## J3KR12, Pyrroline-5-carboxylate reductase, Homo sapiens

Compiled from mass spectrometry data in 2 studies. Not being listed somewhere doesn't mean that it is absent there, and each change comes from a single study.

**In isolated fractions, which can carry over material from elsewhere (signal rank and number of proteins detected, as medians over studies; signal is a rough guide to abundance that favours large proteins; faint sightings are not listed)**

MDA-MB-231 cells, mitochondria; no. 530 of 2100 (1 study)

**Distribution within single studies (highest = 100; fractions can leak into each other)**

MDA-MB-231 cells mitochondria 100, MCF-12F cells mitochondria 14, T47D cells mitochondria 3

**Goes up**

human Ff-I01 iPSCs differentiated into hepatocyte-like cells in 2D culture; day 4 of differentiation vs day 0 iPSCs: 3.3× (n=2)